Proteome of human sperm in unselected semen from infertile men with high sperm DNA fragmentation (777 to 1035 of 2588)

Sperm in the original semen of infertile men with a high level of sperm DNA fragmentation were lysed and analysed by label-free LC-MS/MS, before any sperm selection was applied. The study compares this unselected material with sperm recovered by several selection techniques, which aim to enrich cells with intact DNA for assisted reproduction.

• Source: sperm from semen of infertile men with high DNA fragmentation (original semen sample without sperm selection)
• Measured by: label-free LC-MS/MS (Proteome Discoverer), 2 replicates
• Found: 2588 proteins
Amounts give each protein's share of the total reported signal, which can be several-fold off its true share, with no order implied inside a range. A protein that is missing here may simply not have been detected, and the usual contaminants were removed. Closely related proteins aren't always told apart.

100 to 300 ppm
symbol	accession	protein_name
ABCB6	Q9NP58	ATP-binding cassette sub-family B member 6
ACAD8	Q9UKU7	Isobutyryl-CoA dehydrogenase, mitochondrial
ACAD9	Q9H845	Complex I assembly factor ACAD9, mitochondrial
ACSBG2	Q5FVE4	Long-chain-fatty-acid--CoA ligase ACSBG2
ACSL3	A0A7P0TA76	Fatty acid CoA ligase Acsl3
ACTN1	P12814	Alpha-actinin-1
ADAM32	Q8TC27	Disintegrin and metalloproteinase domain-containing protein 32
ADH5	P11766	Alcohol dehydrogenase class-3
AHNAK2	Q8IVF2	Protein AHNAK2
AIMP2	Q13155	Aminoacyl tRNA synthase complex-interacting multifunctional protein 2
ANOS1	P23352	Anosmin-1
AP1B1	Q10567	AP-1 complex subunit beta-1
APRT	P07741	Adenine phosphoribosyltransferase
ARHGDIA	P52565	Rho GDP-dissociation inhibitor 1
ARID4A	P29374	AT-rich interactive domain-containing protein 4A
ARL2	P36404	ADP-ribosylation factor-like protein 2
ARMC3	Q5W041	Armadillo repeat-containing protein 3
ARMC6	Q6NXE6	Armadillo repeat-containing protein 6
ARPC4	P59998	Actin-related protein 2/3 complex subunit 4
ARSA	P15289	Arylsulfatase A
ATIC	P31939	Bifunctional purine biosynthesis protein ATIC
ATP1B3	P54709	Sodium/potassium-transporting ATPase subunit beta-3
ATP2A2	P16615	Sarcoplasmic/endoplasmic reticulum calcium ATPase 2
ATP5F1C	P36542	ATP synthase F(1) complex subunit gamma, mitochondrial
ATP6V0D1	F5GYQ1	V-type proton ATPase subunit
ATRN	O75882	Attractin
B2M	P61769	Beta-2-microglobulin
B4GALT1	P15291	Beta-1,4-galactosyltransferase 1
BANF1	O75531	Barrier-to-autointegration factor
C1RL	Q9NZP8	Complement C1r subcomponent-like protein
CAMK4	Q16566	Calcium/calmodulin-dependent protein kinase type IV
CASZ1	Q86V15	Zinc finger protein castor homolog 1
CBY2	Q8NA61	Protein chibby homolog 2
CCDC168	Q8NDH2	Leucine-rich repeat transmembrane protein CCDC168
CCDC188	H7C350	Coiled-coil domain-containing protein 188
CCDC39	Q9UFE4	Coiled-coil domain-containing protein 39
CCDC81	Q6ZN84	Coiled-coil domain-containing protein 81
CDC37	Q16543	Hsp90 co-chaperone Cdc37
CDH1	P12830	Cadherin-1
CDH23	Q9H251	Cadherin-23
CFAP210	Q0VFZ6	Cilia- and flagella- associated protein 210
CFAP45	Q9UL16	Cilia- and flagella-associated protein 45
CFAP52	Q8N1V2	Cilia- and flagella-associated protein 52
CHCHD3	C9JRZ6	MICOS complex subunit MIC19
CHDH	Q8NE62	Choline dehydrogenase, mitochondrial
CHID1	Q9BWS9	Chitinase domain-containing protein 1
CIMAP1C	Q8IXM7	Protein CIMAP1C
CIMAP2	Q3ZCV2	Ciliary microtubule-associated protein 2
CIMIP4	O43247	Ciliary microtubule inner protein 4
CNP	P09543	2',3'-cyclic-nucleotide 3'-phosphodiesterase
COASY	Q13057	Bifunctional coenzyme A synthase
COL6A3	P12111	Collagen alpha-3(VI) chain
COPA	P53621	Coatomer subunit alpha
COPG2	Q9UBF2	Coatomer subunit gamma-2
CORO1B	Q9BR76	Coronin-1B
COX7A2	P14406	Cytochrome c oxidase subunit 7A2, mitochondrial
CPVL	Q9H3G5	Probable serine carboxypeptidase CPVL
CRISP3	J3KPA1	Cysteine-rich secretory protein 3
CRTAC1	Q9NQ79	Cartilage acidic protein 1
CRYL1	A0A2R8YFQ7	Lambda-crystallin homolog
CST3	P01034	Cystatin-C
CYC1	P08574	Cytochrome c1, heme protein, mitochondrial
CZIB	Q9NWV4	CXXC motif containing zinc binding protein
DAZAP1	Q96EP5	DAZ-associated protein 1
DCAF7	A0A8I5KRG1	DDB1- and CUL4-associated factor 7
DDX39A	O00148	ATP-dependent RNA helicase DDX39A
DERA	G3V158	Deoxyribose-phosphate aldolase
DHX38	Q92620	Pre-mRNA-splicing factor ATP-dependent RNA helicase PRP16
DNAH3	A0A8I5KSE2	Dynein axonemal heavy chain 3
DNAI1	Q9UI46	Dynein axonemal intermediate chain 1
DNAI3	Q8IWG1	Dynein axonemal intermediate chain 3
DNAJA2	O60884	DnaJ homolog subfamily A member 2
DPP7	Q9UHL4	Dipeptidyl peptidase 2
DUT	P33316	Deoxyuridine 5'-triphosphate nucleotidohydrolase, mitochondrial
DYNC2H1	Q8NCM8	Cytoplasmic dynein 2 heavy chain 1
DYNLL2	Q96FJ2	Dynein light chain 2, cytoplasmic
ECHS1	P30084	Enoyl-CoA hydratase, mitochondrial
EDDM3B	P56851	Epididymal secretory protein E3-beta
EDIL3	O43854	EGF-like repeat and discoidin I-like domain-containing protein 3
EIF3I	A0A7I2YQF8	Eukaryotic translation initiation factor 3 subunit I
EIF4A2	Q14240	Eukaryotic initiation factor 4A-II
EIF5A	I3L397	Eukaryotic translation initiation factor 5A
ELAPOR1	E9PB18	Endosome/lysosome-associated apoptosis and autophagy regulator 1
ELOB	Q15370	Elongin-B
EPHX2	P34913	Bifunctional epoxide hydrolase 2
EPPK1	P58107	Epiplakin
ERLIN2	O94905	Erlin-2
ETFB	P38117	Electron transfer flavoprotein subunit beta
EVPL	K7EKI0	Envoplakin
EXOC8	Q8IYI6	Exocyst complex component 8
FAAH	O00519	Fatty-acid amide hydrolase 1
FAT3	E9PQ73	Protocadherin Fat 3
FHL1	Q5JXI8	Four and a half LIM domains protein 1
G6PD	P11413	Glucose-6-phosphate 1-dehydrogenase
GET3	O43681	ATPase GET3
GGCT	O75223	Gamma-glutamylcyclotransferase
GGH	Q92820	Gamma-glutamyl hydrolase
GLB1L	Q6UWU2	Beta-galactosidase-1-like protein
GLIPR2	Q9H4G4	Golgi-associated plant pathogenesis-related protein 1
GPS1	Q13098	COP9 signalosome complex subunit 1
GSK3A	P49840	Glycogen synthase kinase-3 alpha
GSN	A0A0A0MT01	Gelsolin
GSS	P48637	Glutathione synthetase
GSTA2	P09210	Glutathione S-transferase A2
H1-0	P07305	Histone H1.0
HNRNPC	B4DSU6	Heterogeneous nuclear ribonucleoproteins C1/C2
HNRNPH1	E9PCY7	Heterogeneous nuclear ribonucleoprotein H
HSD17B10	Q99714	3-hydroxyacyl-CoA dehydrogenase type-2
HTRA2	O43464	Serine protease HTRA2, mitochondrial
INTS11	C9J979	Integrator complex subunit 11
IZUMO4	Q1ZYL8	Izumo sperm-egg fusion protein 4
JUP	P14923	Junction plakoglobin
KHSRP	Q92945	Far upstream element-binding protein 2
KPNA3	O00505	Importin subunit alpha-4
KRT8	P05787	Keratin, type II cytoskeletal 8
LAMP2	P13473	Lysosome-associated membrane glycoprotein 2
LGALS7	P47929	Galectin-7
LRRC18	Q8N456	Leucine-rich repeat-containing protein 18
LRRC7	Q96NW7	Leucine-rich repeat-containing protein 7
LRRCC1	Q9C099	Leucine-rich repeat and coiled-coil domain-containing protein 1
LYZL4	Q96KX0	Lysozyme-like protein 4
MAGI2	Q86UL8	Membrane-associated guanylate kinase, WW and PDZ domain-containing protein 2
MANF	P55145	Mesencephalic astrocyte-derived neurotrophic factor
MMEL1	Q495T6	Membrane metallo-endopeptidase-like 1
MMP2	P08253	72 kDa type IV collagenase
MOSPD3	O75425	Motile sperm domain-containing protein 3
MTHFD1	F5H2F4	C-1-tetrahydrofolate synthase, cytoplasmic
MYH11	P35749	Myosin-11
MYL6	B7Z6Z4	Myosin light polypeptide 6
MYO1C	O00159	Unconventional myosin-Ic
NAPA	P54920	Alpha-soluble NSF attachment protein
NAV2	Q8IVL1	Neuron navigator 2
NDRG1	Q92597	Protein NDRG1
NEXMIF	A0A2R8YEQ5	Neurite extension and migration factor
NHERF1	O14745	Na(+)/H(+) exchange regulatory cofactor NHE-RF1
NMES1	Q9C002	Normal mucosa of esophagus-specific gene 1 protein
NPEPL1	Q8NDH3	Probable aminopeptidase NPEPL1
NPNT	H0YAK9	Nephronectin
NRBP1	F8W6G1	Nuclear receptor-binding protein
NRXN3	A0A0U1RQC5	Neurexin-3-beta
NSFL1C	Q9UNZ2	NSFL1 cofactor p47
NUBP2	Q9Y5Y2	Cytosolic Fe-S cluster assembly factor NUBP2
NUP37	Q8NFH4	Nucleoporin Nup37
NUP62	P37198	Nuclear pore glycoprotein p62
NUTF2	P61970	Nuclear transport factor 2
OAZ3	Q9UMX2	Ornithine decarboxylase antizyme 3
ODAD2	A0A5F9ZH22	Outer dynein arm-docking complex subunit 2
OPTN	Q96CV9	Optineurin
OXCT1	P55809	Succinyl-CoA:3-ketoacid coenzyme A transferase 1, mitochondrial
PA2G4	Q9UQ80	Proliferation-associated protein 2G4
PACRG	Q96M98	Parkin coregulated gene protein
PAFAH1B1	P43034	Platelet-activating factor acetylhydrolase IB subunit beta
PAIP1	D6REB4	Polyadenylate-binding protein-interacting protein 1
PATE1	Q8WXA2	Prostate and testis expressed protein 1
PEPD	K7ES25	Xaa-Pro dipeptidase
PGAM1	P18669	Phosphoglycerate mutase 1
PKP1	Q13835	Plakophilin-1
PLA2G6	O60733	85/88 kDa calcium-independent phospholipase A2
POC1B	Q8TC44	POC1 centriolar protein homolog B
POR	P16435	NADPH--cytochrome P450 reductase
PPA1	Q15181	Inorganic pyrophosphatase
PPEF1	C9JY08	Protein-serine/threonine phosphatase
PPP2R2A	P63151	Serine/threonine-protein phosphatase 2A 55 kDa regulatory subunit B alpha isoform
PPP4R1	Q8TF05	Serine/threonine-protein phosphatase 4 regulatory subunit 1
PPP6C	O00743	Serine/threonine-protein phosphatase 6 catalytic subunit
PPT1	A0A286YFF7	Palmitoyl-protein thioesterase 1
PRELP	P51888	Prolargin
PRMT5	O14744	Protein arginine N-methyltransferase 5
PRPS2	P11908	Ribose-phosphate pyrophosphokinase 2
PSMB4	P28070	Proteasome subunit beta type-4
PTPA	Q15257	Serine/threonine-protein phosphatase 2A activator
QRICH2	A0A7P0T7G7	Glutamine-rich protein 2
QRSL1	Q9H0R6	Glutamyl-tRNA(Gln) amidotransferase subunit A, mitochondrial
RAB5A	P20339	Ras-related protein Rab-5A
RAB7A	P51149	Ras-related protein Rab-7a
RAB8A	P61006	Ras-related protein Rab-8A
RAC2	P15153	Ras-related C3 botulinum toxin substrate 2
RAD23B	P54727	UV excision repair protein RAD23 homolog B
RBX1	P62877	E3 ubiquitin-protein ligase RBX1
RIBC1	Q8N443	RIB43A-like with coiled-coils protein 1
RIBC2	Q9H4K1	RIB43A-like with coiled-coils protein 2
RPL18A	M0R3D6	60S ribosomal protein L18a
RPL22	P35268	Large ribosomal subunit protein eL22
RPL30	E5RI99	60S ribosomal protein L30
RPL31	H7C2W9	60S ribosomal protein L31
RPL5	A0A2R8Y6J3	60S ribosomal protein L5
RPL6	Q02878	Large ribosomal subunit protein eL6
RPLP1	P05386	Large ribosomal subunit protein P1
RPS12	P25398	Small ribosomal subunit protein eS12
RPS19	P39019	Small ribosomal subunit protein eS19
RPS21	P63220	Small ribosomal subunit protein eS21
RPS4X	P62701	Small ribosomal subunit protein eS4, X isoform
RPS5	M0R0R2	40S ribosomal protein S5
RPS6	P62753	Small ribosomal subunit protein eS6
RSPH14	Q9UHP6	Radial spoke head 14 homolog
S100A11	P31949	Protein S100-A11
S100A14	Q9HCY8	Protein S100-A14
SCGB2A1	O75556	Mammaglobin-B
SEC11A	H0YNG3	Signal peptidase complex catalytic subunit SEC11
SEPTIN7	Q16181	Septin-7
SERPINA5	P05154	Plasma serine protease inhibitor
SHMT1	P34896	Serine hydroxymethyltransferase, cytosolic
SHROOM3	Q8TF72	Protein Shroom3
SKP1	P63208	S-phase kinase-associated protein 1
SLC25A12	O75746	Electrogenic aspartate/glutamate antiporter SLC25A12, mitochondrial
SLC25A13	Q9UJS0	Electrogenic aspartate/glutamate antiporter SLC25A13, mitochondrial
SLC2A5	P22732	Solute carrier family 2, facilitated glucose transporter member 5
SLC44A5	Q8NCS7	Choline transporter-like protein 5
SMS	P52788	Spermine synthase
SOD1	P00441	Superoxide dismutase [Cu-Zn]
SOD2	P04179	Superoxide dismutase [Mn], mitochondrial
SOD3	P08294	Extracellular superoxide dismutase [Cu-Zn]
SPAG11B	A0A0G2JN59	Sperm-associated antigen 11B
SPATA31D1	Q6ZQQ2	Spermatogenesis-associated protein 31D1
SPATA31F1	Q6ZU69	Protein SPATA31F1
SPMIP4	Q8N865	Sperm-associated microtubule inner protein 4
SPMIP6	Q8NCR6	Sperm microtubule inner protein 6
SPPL2B	A0A087WZ50	Signal peptide peptidase-like 2B
SPR	P35270	Sepiapterin reductase
STOM	P27105	Stomatin
STOML2	Q9UJZ1	Stomatin-like protein 2, mitochondrial
SUCLG1	P53597	Succinate--CoA ligase [ADP/GDP-forming] subunit alpha, mitochondrial
SULT1A1	P50225	Sulfotransferase 1A1
SYNE1	Q8NF91	Nesprin-1
SYNJ2BP	P57105	Synaptojanin-2-binding protein
SYTL1	Q8IYJ3	Synaptotagmin-like protein 1
THTPA	Q9BU02	Thiamine-triphosphatase
TKTL2	Q9H0I9	Transketolase-like protein 2
TLE4	Q04727	Transducin-like enhancer protein 4
TMED10	P49755	Transmembrane emp24 domain-containing protein 10
TMEM89	A2RUT3	Transmembrane protein 89
TNPO1	A0A7P0Z4D3	Transportin-1
TPPP2	P59282	Tubulin polymerization-promoting protein family member 2
TRAP1	Q12931	Heat shock protein 75 kDa, mitochondrial
TRAPPC5	Q8IUR0	Trafficking protein particle complex subunit 5
TRIM36	Q9NQ86	E3 ubiquitin-protein ligase TRIM36
TSSK2	Q96PF2	Testis-specific serine/threonine-protein kinase 2
TSSK6	Q9BXA6	Testis-specific serine/threonine-protein kinase 6
TUBB6	Q9BUF5	Tubulin beta-6 chain
TWF1	Q12792	Twinfilin-1
UBE2M	P61081	NEDD8-conjugating enzyme Ubc12
UBE2N	P61088	Ubiquitin-conjugating enzyme E2 N
UBR1	Q8IWV7	E3 ubiquitin-protein ligase UBR1
UCHL1	P09936	Ubiquitin carboxyl-terminal hydrolase isozyme L1
UCHL5	Q9Y5K5	Ubiquitin carboxyl-terminal hydrolase isozyme L5
UFL1	O94874	E3 UFM1-protein ligase 1
UQCRB	P14927	Cytochrome b-c1 complex subunit 7
USP7	Q93009	Ubiquitin carboxyl-terminal hydrolase 7
VAT1	Q99536	Synaptic vesicle membrane protein VAT-1 homolog
VDAC1	P21796	Non-selective voltage-gated ion channel VDAC1
VWA1	Q6PCB0	von Willebrand factor A domain-containing protein 1
WDFY4	Q6ZS81	WD repeat- and FYVE domain-containing protein 4
WDR1	O75083	WD repeat-containing protein 1
WFDC8	Q8IUA0	WAP four-disulfide core domain protein 8
YWHAB	P31946	14-3-3 protein beta/alpha
YWHAH	Q04917	14-3-3 protein eta
ZBTB33	Q86T24	Transcriptional regulator Kaiso
ZFPL1	E9PNY1	Zinc finger protein-like 1
ZPBP2	Q6X784	Zona pellucida-binding protein 2